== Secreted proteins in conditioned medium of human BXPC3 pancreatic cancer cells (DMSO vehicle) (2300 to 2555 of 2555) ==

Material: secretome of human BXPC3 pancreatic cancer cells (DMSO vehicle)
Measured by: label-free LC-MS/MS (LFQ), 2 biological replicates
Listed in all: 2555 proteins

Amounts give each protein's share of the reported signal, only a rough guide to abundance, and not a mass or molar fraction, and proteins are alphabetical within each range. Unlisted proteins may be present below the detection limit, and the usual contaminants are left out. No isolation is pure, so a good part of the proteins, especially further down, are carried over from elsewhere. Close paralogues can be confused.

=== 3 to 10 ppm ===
Actin-binding LIM protein 1 (ABLIM1) [O14639] | known location: cytoplasm and cytoskeleton
Acyl-CoA dehydrogenase family member 10 (ACAD10) [Q6JQN1]
Activity-dependent neuroprotector homeobox protein (ADNP) [Q9H2P0] | known location: nucleus and chromosome
A-kinase anchor protein 12 (AKAP12) [Q02952] | known location: cytoplasm and cell cortex
Angiopoietin-related protein 4 (ANGPTL4) [Q9BY76] | known location: secreted and extracellular space
Methylthioribulose-1-phosphate dehydratase (APIP) [Q96GX9] | known location: cytoplasm
ADP-ribosylation factor 4 (ARF4) [P18085] | known location: Golgi and membrane
ADP-ribosylation factor 5 (ARF5) [P84085] | known location: Golgi and cytoplasm
Brefeldin A-inhibited guanine nucleotide-exchange protein 2 (ARFGEF2) [Q9Y6D5] | known location: cytoplasm and membrane
ADP-ribosylation factor-like protein 3 (ARL3) [P36405] | known location: Golgi and cytoplasm
Armadillo repeat-containing protein 1 (ARMC1) [Q9NVT9] | known location: cytoplasm and mitochondrion
Damage-control phosphatase ARMT1 (ARMT1) [Q9H993]
ATPase family AAA domain-containing protein 3A (ATAD3A/ATAD3B) [Q9NVI7] | known location: mitochondrion
Arginyl-tRNA--protein transferase 1 (ATE1) [O95260] | known location: nucleus and cytoplasm
Ubiquitin-like-conjugating enzyme ATG3 (ATG3) [Q9NT62] | known location: cytoplasm
Transcriptional regulator ATRX (ATRX) [P46100] | known location: nucleus and chromosome
Dehydrogenase/reductase SDR family member 6 (BDH2) [Q9BUT1] | known location: cytoplasm
Bleomycin hydrolase (BLMH) [Q13867] | known location: cytoplasm and cytoplasmic granule
Bone morphogenetic protein 4 (BMP4) [P12644] | known location: secreted and extracellular space
Biorientation of chromosomes in cell division protein 1-like 1 (BOD1L1) [Q8NFC6] | known location: chromosome
Bromodomain-containing protein 8 (BRD8) [Q9H0E9] | known location: nucleus
UPF0690 protein C1orf52 (C1orf52) [Q8N6N3]
Caspase-1 (CASP1) [P29466] | known location: cytoplasm and cell membrane
Caspase-8 (CASP8) [Q14790] | known location: cytoplasm and nucleus
Coiled-coil domain-containing protein 25 (CCDC25) [Q86WR0] | known location: cell membrane and endomembrane system
Cyclin-dependent kinase 11A (CDK11A/CDK11B) [Q9UQ88] | known location: cytoplasm and nucleus
CDKN2A-interacting protein (CDKN2AIP) [Q9NXV6] | known location: nucleus and nucleoplasm
Cytoskeleton-associated protein 5 (CKAP5) [Q14008] | known location: cytoplasm and cytoskeleton
CCR4-NOT transcription complex subunit 1 (CNOT1) [A5YKK6] | known location: cytoplasm and p-body
CCR4-NOT transcription complex subunit 7 (CNOT7) [Q9UIV1] | known location: nucleus and cytoplasm
Cytochrome c oxidase assembly factor 7 (COA7) [Q96BR5] | known location: mitochondrion
Bifunctional coenzyme A synthase (COASY) [Q13057] | known location: cytoplasm and mitochondrion
Conserved oligomeric Golgi complex subunit 7 (COG7) [P83436] | known location: Golgi
Collagen alpha-1(XVIII) chain (COL18A1) [P39060] | known location: secreted and extracellular space
Collagen alpha-6(IV) chain (COL4A6) [Q14031] | known location: secreted and extracellular space
COMM domain-containing protein 8 (COMMD8) [Q9NX08] | known location: cytoplasm and nucleus
Cysteine-rich protein 1 (CRIP1) [P50238]
Very large A-kinase anchor protein (CRYBG3) [Q68DQ2]
Lariat debranching enzyme (DBR1) [Q9UK59] | known location: nucleus
Dynamin-1-like protein (DNM1L) [O00429] | known location: cytoplasm and cytosol
Ethylmalonyl-CoA decarboxylase (ECHDC1) [Q9NTX5] | known location: cytoplasm and cytosol
Proteasome adapter and scaffold protein ECM29 (ECPAS) [Q5VYK3] | known location: endoplasmic reticulum and endosome
Protein FAM107B (FAM107B) [Q9H098]
Peptidyl-prolyl cis-trans isomerase FKBP14 (FKBP14) [Q9NWM8] | known location: endoplasmic reticulum
Formin-binding protein 1 (FNBP1) [Q96RU3] | known location: cytoplasm and cytoskeleton
Alpha-ketoglutarate-dependent dioxygenase FTO (FTO) [Q9C0B1] | known location: nucleus and cytoplasm
Alpha-(1,6)-fucosyltransferase (FUT8) [Q9BYC5] | known location: Golgi
Polypeptide N-acetylgalactosaminyltransferase 3 (GALNT3) [Q14435] | known location: Golgi
Guanylate-binding protein 6 (GBP6) [Q6ZN66] | known location: cytoplasmic vesicle
Beta-1,3-galactosyl-O-glycosyl-glycoprotein beta-1,6-N-acetylglucosaminyltransferase (GCNT1) [Q02742] | known location: Golgi
Gem-associated protein 6 (GEMIN6) [Q8WXD5] | known location: nucleus and nucleoplasm
Glutaredoxin-related protein 5, mitochondrial (GLRX5) [Q86SX6] | known location: mitochondrion
Golgin subfamily A member 1 (GOLGA1) [Q92805] | known location: Golgi and cytoplasmic vesicle
Gasdermin-E (GSDME) [O60443] | known location: cell membrane and cytoplasm
General transcription factor IIF subunit 1 (GTF2F1) [P35269] | known location: nucleus
Huntingtin-interacting protein 1-related protein (HIP1R) [O75146] | known location: cytoplasm and perinuclear region
Hexokinase-2 (HK2) [P52789] | known location: mitochondrion and cytoplasm
High mobility group protein 20A (HMG20A) [Q9NP66] | known location: nucleus
Heterogeneous nuclear ribonucleoprotein L-like (HNRNPLL) [Q8WVV9]
Heparan sulfate glucosamine 3-O-sulfotransferase 3B1 (HS3ST3B1/HS3ST3A1/HS3ST6) [Q9Y662] | known location: Golgi
Heat shock 70 kDa protein 14 (HSPA14) [Q0VDF9] | known location: cytoplasm and cytosol
Immunoglobulin superfamily member 3 (IGSF3) [O75054] | known location: membrane
Scaffold protein ILK (ILK) [Q13418] | known location: cell junction and focal adhesion
Inner centromere protein (INCENP) [Q9NQS7] | known location: nucleus and chromosome
Interferon regulatory factor 2-binding protein 2 (IRF2BP2) [Q7Z5L9] | known location: cytoplasm and nucleus
Interferon regulatory factor 6 (IRF6) [O14896] | known location: nucleus and cytoplasm
Insulin receptor substrate 1 (IRS1) [P35568] | known location: cytoplasm and nucleus
Lysine-specific histone demethylase 1A (KDM1A) [O60341] | known location: nucleus and chromosome
Uncharacterized protein KIAA1671 (KIAA1671) [Q9BY89]
Kinesin-like protein KIF11 (KIF11) [P52732] | known location: cytoplasm and cytoskeleton
Kinesin-like protein KIF2C (KIF2C) [Q99661] | known location: cytoplasm and cytoskeleton
Importin subunit alpha-5 (KPNA1) [P52294] | known location: cytoplasm and nucleus
Kynurenine--oxoglutarate transaminase 1 (KYAT1) [Q16773] | known location: cytoplasm and cytosol
Kynurenine--oxoglutarate transaminase 3 (KYAT3) [Q6YP21]
Laminin subunit alpha-2 (LAMA2) [P24043] | known location: secreted and extracellular space
Galectin-related protein (LGALSL) [Q3ZCW2]
LIM and calponin homology domains-containing protein 1 (LIMCH1) [Q9UPQ0] | known location: cytoplasm and cytoskeleton
Leucyl-cystinyl aminopeptidase (LNPEP) [Q9UIQ6] | known location: cell membrane and secreted
Lipoma-preferred partner (LPP) [Q93052] | known location: nucleus and cytoplasm
Leucine-rich PPR motif-containing protein, mitochondrial (LRPPRC) [P42704] | known location: mitochondrion and nucleus
Epididymis-specific alpha-mannosidase (MAN2B2) [Q9Y2E5] | known location: secreted
DNA replication licensing factor MCM5 (MCM5) [P33992] | known location: nucleus and chromosome
Chromatin modification-related protein MEAF6 (MEAF6) [Q9HAF1] | known location: nucleus and nucleolus
Methyl-CpG-binding protein 2 (MECP2) [P51608] | known location: nucleus
MOB-like protein phocein (MOB4) [Q9Y3A3] | known location: cytoplasm and perinuclear region
Mannose-6-phosphate isomerase (MPI) [P34949] | known location: cytoplasm
Myosin light chain 6B (MYL6B) [P14649]
NAD(P)H-hydrate epimerase (NAXE) [Q8NCW5] | known location: mitochondrion and secreted
Cytoplasmic protein NCK2 (NCK2) [O43639] | known location: cytoplasm and endoplasmic reticulum
Protein NDRG1 (NDRG1) [Q92597] | known location: cytoplasm and cytosol
Negative elongation factor B (NELFB) [Q8WX92] | known location: nucleus
Nestin (NES) [P48681]
Nipped-B-like protein (NIPBL) [Q6KC79] | known location: nucleus and chromosome
NudC domain-containing protein 3 (NUDCD3) [Q8IVD9]
FMR1-interacting protein NUFIP2 (NUFIP2) [Q7Z417] | known location: nucleus and cytoplasm
Nucleolar and spindle-associated protein 1 (NUSAP1) [Q9BXS6] | known location: cytoplasm and nucleus
Oxysterol-binding protein-related protein 3 (OSBPL3) [Q9H4L5] | known location: endoplasmic reticulum and cytoplasm
Oxysterol-binding protein-related protein 8 (OSBPL8) [Q9BZF1] | known location: endoplasmic reticulum and nucleus
Oxidation resistance protein 1 (OXR1) [Q8N573] | known location: mitochondrion
Phosphofurin acidic cluster sorting protein 1 (PACS1) [Q6VY07] | known location: Golgi
Choline-phosphate cytidylyltransferase A (PCYT1A) [P49585] | known location: cytoplasm and cytosol
[Pyruvate dehydrogenase [acetyl-transferring]]-phosphatase 1, mitochondrial (PDP1) [Q9P0J1] | known location: mitochondrion
PDZ domain-containing protein 11 (PDZD11) [Q5EBL8] | known location: secreted and cytoplasm
Membrane-associated progesterone receptor component 1 (PGRMC1) [O00264] | known location: microsome membrane and smooth endoplasmic reticulum membrane
Phospholipase B-like 1 (PLBD1) [Q6P4A8] | known location: lysosome
Pleckstrin homology domain-containing family A member 6 (PLEKHA6) [Q9Y2H5]
Pleckstrin homology domain-containing family G member 3 (PLEKHG3) [A1L390] | known location: cytoplasm and cytoskeleton
Periostin (POSTN) [Q15063] | known location: Golgi and secreted
Protein phosphatase methylesterase 1 (PPME1) [Q9Y570]
Nuclear inhibitor of protein phosphatase 1 (PPP1R8) [Q12972] | known location: nucleus and cytoplasm
Protein regulator of cytokinesis 1 (PRC1) [O43663] | known location: nucleus and cytoplasm
U4/U6 small nuclear ribonucleoprotein Prp31 (PRPF31) [Q8WWY3] | known location: nucleus and cajal body
Protein PRRC2A (PRRC2A) [P48634] | known location: cytoplasm and nucleus
N-acetyltaurine hydrolase (PTER) [Q96BW5] | known location: cytoplasm and cytosol
Protein-tyrosine kinase 2-beta (PTK2B) [Q14289] | known location: cytoplasm and perinuclear region
Transcriptional regulator QRICH1 (QRICH1) [Q2TAL8] | known location: nucleus and cytoplasm
Ras-related protein Rab-22A (RAB22A) [Q9UL26] | known location: endosome membrane and cell membrane
Rab3 GTPase-activating protein catalytic subunit (RAB3GAP1) [Q15042] | known location: cytoplasm and endoplasmic reticulum
Rab9 effector protein with kelch motifs (RABEPK) [Q7Z6M1] | known location: cytoplasm and endosome membrane
Cell cycle checkpoint protein RAD1 (RAD1) [O60671] | known location: nucleus
DNA repair protein RAD50 (RAD50) [Q92878] | known location: nucleus and chromosome
Ran-binding protein 10 (RANBP10) [Q6VN20] | known location: cytoplasm and cytosol
RNA-binding protein 39 (RBM39) [Q14498] | known location: nucleus
REST corepressor 1 (RCOR1) [Q9UKL0] | known location: nucleus
RAB11-binding protein RELCH (RELCH) [Q9P260] | known location: recycling endosome and Golgi
Regulator of G-protein signaling 10 (RGS10) [O43665] | known location: cytoplasm and cytosol
GTP-binding protein Rheb (RHEB) [Q15382] | known location: endomembrane system and lysosome
E3 ubiquitin-protein ligase RNF14 (RNF14) [Q9UBS8] | known location: cytoplasm and nucleus
E3 ubiquitin-protein ligase RNF181 (RNF181) [Q9P0P0]
Large ribosomal subunit protein uL22 (RPL17) [P18621] | known location: cytoplasm
Ribosomal protein uL24-like (RPL26L1/RPL26) [Q9UNX3]
Large ribosomal subunit protein eL38 (RPL38) [P63173] | known location: cytoplasm
Large ribosomal subunit protein uL4 (RPL4) [P36578] | known location: cytoplasm
Ribonuclease P protein subunit p30 (RPP30) [P78346] | known location: nucleus and nucleolus
Small ribosomal subunit protein eS27 (RPS27) [P42677] | known location: cytoplasm and nucleus
Ribonucleoside-diphosphate reductase subunit M2 (RRM2) [P31350] | known location: cytoplasm and nucleus
U3 small nucleolar RNA-interacting protein 2 (RRP9) [O43818] | known location: nucleus and nucleolus
Splicing factor, arginine/serine-rich 19 (SCAF1) [Q9H7N4] | known location: nucleus
SR-related and CTD-associated factor 8 (SCAF8) [Q9UPN6] | known location: nucleus
Serine dehydratase-like (SDSL) [Q96GA7]
Endophilin-B1 (SH3GLB1) [Q9Y371] | known location: cytoplasm and Golgi
Endophilin-B2 (SH3GLB2) [Q9NR46] | known location: cytoplasm
Shiftless antiviral inhibitor of ribosomal frameshifting protein (SHFL) [Q9NUL5] | known location: cytoplasm and nucleus
Sarcolemmal membrane-associated protein (SLMAP) [Q14BN4] | known location: cell membrane and sarcolemma
Structural maintenance of chromosomes protein 4 (SMC4) [Q9NTJ3] | known location: nucleus and cytoplasm
Synaptosomal-associated protein 29 (SNAP29) [O95721] | known location: cytoplasm and Golgi
SNARE-associated protein Snapin (SNAPIN) [O95295] | known location: membrane and cytoplasm
U1 small nuclear ribonucleoprotein C (SNRPC) [P09234] | known location: nucleus
SPATS2-like protein (SPATS2L) [Q9NUQ6] | known location: cytoplasm and nucleus
Msx2-interacting protein (SPEN) [Q96T58] | known location: nucleus
Signal recognition particle subunit SRP72 (SRP72) [O76094] | known location: cytoplasm and endoplasmic reticulum
SRSF protein kinase 2 (SRPK2) [P78362] | known location: cytoplasm and nucleus
Transcription elongation factor SPT6 (SUPT6H) [Q7KZ85] | known location: nucleus
Supervillin (SVIL) [O95425] | known location: cell membrane and cytoplasm
Synergin gamma (SYNRG) [Q9UMZ2] | known location: cytoplasm and Golgi
Transgelin (TAGLN) [Q01995] | known location: cytoplasm
Tax1-binding protein 3 (TAX1BP3) [O14907] | known location: cytoplasm and nucleus
Transcription elongation factor A protein-like 4 (TCEAL4/TCEAL2) [Q96EI5] | known location: nucleus
Transforming growth factor beta receptor type 3 (TGFBR3) [Q03167] | known location: cell membrane and secreted
THO complex subunit 1 (THOC1) [Q96FV9] | known location: nucleus and nucleoplasm
Transmembrane protein 106B (TMEM106B) [Q9NUM4] | known location: late endosome membrane and lysosome
Tensin-4 (TNS4) [Q8IZW8] | known location: cell junction and focal adhesion
Torsin-1B (TOR1B) [O14657] | known location: endoplasmic reticulum and nucleus
Tubulin polymerization-promoting protein family member 3 (TPPP3) [Q9BW30] | known location: cytoplasm and cytoskeleton
Transformer-2 protein homolog alpha (TRA2A) [Q13595] | known location: nucleus
TNF receptor-associated factor 2 (TRAF2) [Q12933] | known location: cytoplasm
TNF receptor-associated factor 6 (TRAF6) [Q9Y4K3] | known location: cytoplasm and cell cortex
Multifunctional methyltransferase subunit TRM112-like protein (TRMT112) [Q9UI30] | known location: nucleus and nucleoplasm
tRNA (adenine(58)-N(1))-methyltransferase catalytic subunit TRMT61A (TRMT61A) [Q96FX7] | known location: nucleus
Uveal autoantigen with coiled-coil domains and ankyrin repeats (UACA) [Q9BZF9] | known location: nucleus and cytoplasm
E3 ubiquitin-protein ligase UBR1 (UBR1) [Q8IWV7] | known location: cytoplasm and cytosol
E3 ubiquitin-protein ligase UBR5 (UBR5) [O95071] | known location: nucleus and cytoplasm
Ubiquitin recognition factor in ER-associated degradation protein 1 (UFD1) [Q92890] | known location: nucleus and cytoplasm
Regulator of nonsense transcripts 3B (UPF3B) [Q9BZI7] | known location: nucleus and cytoplasm
Uridine phosphorylase 1 (UPP1) [Q16831]
Unconventional prefoldin RPB5 interactor 1 (URI1) [O94763] | known location: nucleus and cytoplasm
Guanine nucleotide exchange factor VAV2 (VAV2) [P52735]
Villin-like protein (VILL) [O15195]
Intermembrane lipid transfer protein VPS13C (VPS13C) [Q709C8] | known location: mitochondrion and lipid droplet
Vacuolar protein-sorting-associated protein 25 (VPS25) [Q9BRG1] | known location: cytoplasm and endosome membrane
WD repeat-containing protein 26 (WDR26) [Q9H7D7] | known location: cytoplasm and nucleus
pre-mRNA 3' end processing protein WDR33 (WDR33) [Q9C0J8] | known location: nucleus
WD repeat-containing protein 70 (WDR70) [Q9NW82]
WD repeat-containing protein 89 (WDR89) [Q96FK6]
WD repeat-containing protein 91 (WDR91) [A4D1P6] | known location: early endosome membrane and late endosome membrane
Transcriptional repressor protein YY1 (YY1/YY2) [P25490] | known location: nucleus
Palmitoyltransferase ZDHHC5 (ZDHHC5) [Q9C0B5] | known location: cell membrane and synapse
DBIRD complex subunit ZNF326 (ZNF326) [Q5BKZ1] | known location: nucleus
Cytoplasmic 60S subunit biogenesis factor ZNF622 (ZNF622) [Q969S3] | known location: cytoplasm and nucleus

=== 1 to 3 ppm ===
AP2-associated protein kinase 1 (AAK1) [Q2M2I8] | known location: cell membrane and membrane
AP-2 complex subunit alpha-2 (AP2A2) [O94973] | known location: cell membrane and membrane
Rho GTPase-activating protein 18 (ARHGAP18) [Q8N392] | known location: cytoplasm
Myc box-dependent-interacting protein 1 (BIN1) [O00499] | known location: nucleus and cytoplasm
Bone morphogenetic protein 2 (BMP2) [P12643] | known location: secreted
BRCA1-associated protein (BRAP) [Q7Z569] | known location: cytoplasm
Chromosome alignment-maintaining phosphoprotein 1 (CHAMP1) [Q96JM3] | known location: nucleus and chromosome
Probable cytosolic iron-sulfur protein assembly protein CIAO1 (CIAO1) [O76071] | known location: cytoplasm
Mitochondrial disaggregase (CLPB) [Q9H078] | known location: mitochondrion
Homeobox protein cut-like 1 (CUX1) [P39880] | known location: nucleus
Discoidin, CUB and LCCL domain-containing protein 1 (DCBLD1) [Q8N8Z6] | known location: membrane
Dehydrogenase/reductase SDR family member 9 (DHRS9) [Q9BPW9] | known location: microsome membrane and endoplasmic reticulum
ATP-dependent RNA helicase DHX8 (DHX8) [Q14562] | known location: nucleus
Gigaxonin (GAN) [Q9H2C0] | known location: cytoplasm and cytoskeleton
Glucosamine 6-phosphate N-acetyltransferase (GNPNAT1) [Q96EK6] | known location: Golgi and endosome membrane
Interferon regulatory factor 2-binding protein 1 (IRF2BP1) [Q8IU81] | known location: nucleus
E3 ubiquitin-protein ligase LRSAM1 (LRSAM1) [Q6UWE0] | known location: cytoplasm
Colorectal mutant cancer protein (MCC) [P23508] | known location: cell membrane and cell projection
Mini-chromosome maintenance complex-binding protein (MCMBP) [Q9BTE3] | known location: nucleus
Methylthioribose-1-phosphate isomerase (MRI1) [Q9BV20] | known location: nucleus and cytoplasm
Unconventional myosin-IXb (MYO9B) [Q13459] | known location: cytoplasm and cell cortex
Protein NDRG2 (NDRG2) [Q9UN36] | known location: cytoplasm and perinuclear region
H/ACA ribonucleoprotein complex subunit 3 (NOP10) [Q9NPE3] | known location: nucleus and nucleolus
Nucleolar protein 14 (NOP14) [P78316] | known location: nucleus and nucleolus
Neurogenic locus notch homolog protein 1 (NOTCH1) [P46531] | known location: cell membrane and late endosome membrane
Nuclear speckle splicing regulatory protein 1 (NSRP1) [Q9H0G5] | known location: nucleus
Bis(5'-nucleosyl)-tetraphosphatase [asymmetrical] (NUDT2) [P50583]
Opioid growth factor receptor (OGFR) [Q9NZT2] | known location: cytoplasm and nucleus
Prolyl 4-hydroxylase subunit alpha-2 (P4HA2) [O15460] | known location: endoplasmic reticulum
Protein kinase C and casein kinase substrate in neurons protein 1 (PACSIN1) [Q9BY11] | known location: cytoplasm and cell projection
Protein piccolo (PCLO) [Q9Y6V0] | known location: presynaptic active zone
2',5'-phosphodiesterase 12 (PDE12) [Q6L8Q7] | known location: mitochondrion
Platelet-derived growth factor C (PDGFC) [Q9NRA1] | known location: cytoplasm and cytosol
Pyruvate dehydrogenase phosphatase regulatory subunit, mitochondrial (PDPR) [Q8NCN5] | known location: mitochondrion
Protein pelota homolog (PELO) [Q9BRX2] | known location: cytoplasm
Pescadillo homolog (PES1) [O00541] | known location: nucleus and nucleolus
ATP-dependent 6-phosphofructokinase, muscle type (PFKM) [P08237] | known location: cytoplasm
1-phosphatidylinositol 4,5-bisphosphate phosphodiesterase eta-1 (PLCH1/PLCH2) [Q4KWH8] | known location: cytoplasm and membrane
DNA-directed RNA polymerase II subunit RPB2 (POLR2B) [P30876] | known location: nucleus
Protein O-linked-mannose beta-1,2-N-acetylglucosaminyltransferase 1 (POMGNT1) [Q8WZA1] | known location: Golgi
Serine/threonine-protein phosphatase 4 catalytic subunit (PPP4C) [P60510] | known location: cytoplasm and nucleus
Pumilio homolog 1 (PUM1) [Q14671] | known location: cytoplasm and p-body
Rab11 family-interacting protein 5 (RAB11FIP5) [Q9BXF6] | known location: cytoplasm and recycling endosome membrane
Replication factor C subunit 4 (RFC4) [P35249] | known location: nucleus
Large ribosomal subunit protein eL24 (RPL24) [P83731] | known location: cytoplasm
Dolichyl-diphosphooligosaccharide--protein glycosyltransferase subunit 2 (RPN2) [P04844] | known location: endoplasmic reticulum
Secernin-2 (SCRN2) [Q96FV2]
Protein transport protein Sec24B (SEC24B) [O95487] | known location: cytoplasmic vesicle and copii-coated vesicle membrane
Selenide, water dikinase 2 (SEPHS2) [Q99611]
Splicing factor, suppressor of white-apricot homolog (SFSWAP) [Q12872] | known location: nucleus
SWI/SNF-related matrix-associated actin-dependent regulator of chromatin subfamily A member 2 (SMARCA2) [P51531] | known location: nucleus
Survival motor neuron protein (SMN1) [Q16637] | known location: nucleus and gem
TBC1 domain family member 2B (TBC1D2B) [Q9UPU7] | known location: early endosome
THO complex subunit 2 (THOC2) [Q8NI27] | known location: nucleus and cytoplasm
Transmembrane emp24 domain-containing protein 10 (TMED10) [P49755] | known location: endoplasmic reticulum and Golgi
Tumor necrosis factor receptor superfamily member 10A (TNFRSF10A) [O00220] | known location: cell membrane and membrane raft
TOM1-like protein 1 (TOM1L1) [O75674] | known location: Golgi and endosome membrane
Ubiquitin-like modifier-activating enzyme 6 (UBA6) [A0AVT1]
Vacuolar protein sorting-associated protein 26B (VPS26B) [Q4G0F5] | known location: cytoplasm and membrane
WD repeat-containing protein 48 (WDR48) [Q8TAF3] | known location: nucleus and cytoplasm
Exportin-7 (XPO7) [Q9UIA9] | known location: cytoplasm and nucleus
Exportin-T (XPOT) [O43592] | known location: nucleus and cytoplasm

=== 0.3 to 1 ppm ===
Small ribosomal subunit protein eS10 (RPS10) [P46783] | known location: cytoplasm and nucleus
Serum response factor-binding protein 1 (SRFBP1) [Q8NEF9] | known location: cytoplasm and perinuclear region
Serine/threonine-protein kinase TAO3 (TAOK3) [Q9H2K8] | known location: cytoplasm and cell membrane
DNA topoisomerase 2-alpha (TOP2A) [P11388] | known location: cytoplasm and nucleus
ATPase WRNIP1 (WRNIP1) [Q96S55] | known location: nucleus and cytoplasm